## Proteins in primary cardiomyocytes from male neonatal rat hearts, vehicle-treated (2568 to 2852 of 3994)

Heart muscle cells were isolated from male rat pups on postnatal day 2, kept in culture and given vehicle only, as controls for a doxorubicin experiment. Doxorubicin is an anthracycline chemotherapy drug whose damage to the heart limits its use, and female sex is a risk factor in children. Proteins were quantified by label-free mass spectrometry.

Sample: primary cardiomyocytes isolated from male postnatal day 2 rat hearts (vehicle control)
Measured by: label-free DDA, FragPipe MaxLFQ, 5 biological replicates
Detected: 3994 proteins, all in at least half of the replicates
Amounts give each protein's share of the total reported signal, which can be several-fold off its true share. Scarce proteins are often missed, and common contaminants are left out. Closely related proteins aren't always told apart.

gene	share (ppm)	detected in
Nsun2	34	5/5
Aspscr1	34	5/5
Tmem119	34	4/5
Ptpn1	33	5/5
Rdh14	33	5/5
Fech	33	4/5
Mrpl55	33	5/5
Coq6	33	5/5
Acadsb	33	3/5
Golph4	33	5/5
Kctd12	33	5/5
Htra2	33	3/5
Snap91	33	4/5
Mrpl47	33	5/5
Mtus2	33	5/5
Csnk1a1	33	4/5
RGD1560358_predicted	33	5/5
Luc7l	33	5/5
Smim12	33	5/5
Pcyt2	33	5/5
Nop58	33	5/5
Popdc2	33	4/5
Auh	33	5/5
Hcls1	33	5/5
Macroh2a1	33	4/5
Mpi	33	4/5
rCG_44430	33	4/5
Sec24d	33	5/5
Ccdc93	33	5/5
Gfpt1	33	5/5
Lrrc1	33	5/5
rCG_45373	33	5/5
Srpra	33	5/5
Hdhd2	33	5/5
RGD1563290_predicted	33	5/5
Eif2b4	33	4/5
Rnmt	33	5/5
Cacna2d2	32	5/5
Prpf4	32	5/5
Slc25a10	32	5/5
Bckdk	32	4/5
rCG_56084	32	3/5
RGD1311756_predicted	32	5/5
Nagk	32	5/5
Rcc2_predicted	32	5/5
Thoc7	32	5/5
Svil_predicted	32	5/5
Tacc2	32	5/5
Babam1	32	5/5
Usp13	32	5/5
Hip1r	32	5/5
Ube2o	32	5/5
Ankrd17	32	5/5
Podxl	32	3/5
Hsd17b12	32	5/5
Il6st	32	5/5
RGD1309871_predicted	32	5/5
Cdh5	32	5/5
Timp1	32	4/5
Ehbp1l1	32	5/5
Cox15	32	4/5
Aldh16a1	32	5/5
Drap1	32	4/5
rCG_44547	32	5/5
Ppp1r11	32	5/5
Rabgef1	32	4/5
RGD1309308_predicted	32	5/5
Lactb	32	5/5
Stx11	31	4/5
Vldlr	31	5/5
Mapre3	31	5/5
rCG_55184	31	5/5
Ccs	31	4/5
Scfd1	31	4/5
Rhot1	31	5/5
Abraxas2	31	5/5
Samd14	31	3/5
Usp28	31	3/5
Dcn	31	4/5
Prkag1	31	5/5
Sec61g	31	5/5
Ppig	31	5/5
Cox16	31	4/5
Bet1	31	3/5
Ccdc102a	31	5/5
Golga7	31	5/5
Acot7	31	4/5
rCG_24868	31	5/5
Osbpl3	31	5/5
Htatip2	31	4/5
Hpdl	31	4/5
Nckap1	31	5/5
Micall1	31	5/5
Cmas	31	5/5
Selenos	31	5/5
Polr2j	31	3/5
Sfrp1	31	3/5
Atpaf1	31	4/5
Lysmd2	31	5/5
Tjap1	31	5/5
Jph1	31	3/5
Stau1	31	5/5
Mtrex	31	5/5
Actr10	31	5/5
Cd2ap	31	5/5
Faf2	31	5/5
Snrpn	31	4/5
Tecr	31	4/5
rCG_26150	31	3/5
LOC305633	31	4/5
Bloc1s4	31	5/5
Nhlrc2	31	4/5
Sqstm1	31	5/5
Atp6v1h	31	5/5
Ccdc43	31	4/5
Junb	31	5/5
Cnot1	30	5/5
Ppp4r2	30	4/5
rCG_42778	30	5/5
Msra	30	5/5
Impact	30	5/5
Poglut3	30	5/5
Ark2n	30	4/5
Prpf8	30	5/5
Tab1	30	4/5
Nop16	30	5/5
Ap3b1	30	5/5
Pdxdc1	30	5/5
Lama4	30	5/5
Stxbp1	30	5/5
Prmt5	30	5/5
Prss23	30	5/5
Gla	30	5/5
rCG_28404	30	4/5
Tmod2	30	4/5
Uba6	30	5/5
Copg2	30	4/5
Zfp830	30	5/5
Plod1	30	5/5
Stk3	30	5/5
Ctif	30	5/5
Pdxk	30	5/5
Fkbp14	30	5/5
Unc119b	30	4/5
Smpd1	30	5/5
Ccdc115	30	5/5
Mrc1	30	5/5
Glrx	30	5/5
Ovca2	30	5/5
Esf1	30	5/5
Cpe	30	4/5
Cul5	30	5/5
Stom	30	3/5
Ikbkg	30	4/5
Mrps21	29	5/5
rCG_42435	29	3/5
Fnta	29	5/5
Itgam	29	5/5
Tmx2	29	5/5
Polr2e	29	5/5
Smu1	29	5/5
Arhgef17_predicted	29	5/5
Polr2l	29	5/5
Nup214	29	4/5
Rfc4	29	5/5
Asah1	29	3/5
Cib1	29	5/5
C4b	29	4/5
Eif2b5	29	4/5
rCG_59969	29	4/5
Mrpl4	29	4/5
Ggps1	29	5/5
Eif1a	29	5/5
Nfkb2	29	4/5
Mecp2	29	5/5
Tyms	29	4/5
Oxr1	29	5/5
Desi1	29	4/5
Cebpzos	29	4/5
Npepl1	29	5/5
Mrpl19	29	5/5
Leprel1	29	4/5
LOC295241	29	5/5
Ccdc86	29	5/5
Fgfr1op2	29	5/5
RGD1305457	29	5/5
Cd14	29	4/5
Ptrh1	29	4/5
Kpna1	29	5/5
Mrto4	29	5/5
Aldh18a1	29	5/5
Mob4	29	4/5
rCG_56244	29	5/5
Rpa3	28	5/5
Agps	28	4/5
Homer1	28	5/5
Smarcd3	28	5/5
Acbd5	28	5/5
Prorsd1	28	4/5
Safb2	28	5/5
rCG_41127	28	5/5
Alkbh3	28	5/5
Nfyc	28	5/5
Rbm20_predicted	28	5/5
Mcm7	28	5/5
Cnot9	28	5/5
Epb41l3	28	5/5
Ppt2	28	4/5
Sil1	28	5/5
Afg3l1_predicted	28	4/5
Pmm1	28	5/5
Pelo	28	4/5
Ilkap	28	5/5
Tapbp	28	4/5
Ephx2	28	5/5
rCG_57079	28	5/5
Clcc1	28	5/5
Specc1	28	5/5
Dcun1d5	28	5/5
Hmga2	28	5/5
Dpf2	28	5/5
Aacs	28	4/5
Dpep1	28	4/5
Coa4	28	4/5
Nrbp1	28	4/5
Tgoln2	28	5/5
Fahd2a	28	5/5
Hars2	28	5/5
Tnip1	28	5/5
Rab8b	28	5/5
Pomp	28	5/5
Usp7	28	5/5
RGD1565536_predicted	28	5/5
Arf6	28	3/5
Rap1a	28	3/5
Gphn	28	5/5
Shmt1	28	5/5
rCG_23653	28	5/5
RGD1306148_predicted	28	5/5
Bri3bp	28	4/5
Cd276	28	4/5
Ddx42	28	5/5
Pm20d1	28	5/5
Eif1ad	28	3/5
Itgb1bp2	28	4/5
Mgst1	28	5/5
Mrpl44	27	5/5
rCG_40163	27	4/5
Aplp2	27	5/5
Prpf31	27	5/5
rCG_29759	27	5/5
Txndc9	27	4/5
Sdf4	27	5/5
Prkaa2	27	5/5
Smarca5	27	5/5
Hexim1	27	5/5
Mrpl27	27	3/5
Alad	27	5/5
Mcm4	27	4/5
Me1	27	4/5
Ppp4r3a	27	4/5
Tmem87a	27	4/5
Akt1	27	5/5
Itgb3	27	5/5
Sike1	27	4/5
Erlec1	27	5/5
Ptpmt1	27	5/5
Gtf2b	27	5/5
Gtf2a1	27	5/5
RGD1305344_predicted	27	4/5
Hspa13	27	4/5
rCG_30718	27	5/5
Mob2	27	4/5
Cd48	27	3/5
Mcl1	27	5/5
Smpdl3a	27	4/5
Creg1	27	3/5
Rnf113a2	27	4/5
rCG_20240	27	5/5
rCG_46815	27	5/5
Psme4	27	5/5
Mcm6	27	5/5
RGD1308929_predicted	27	4/5
Nudt8	27	4/5
Vcam1	27	4/5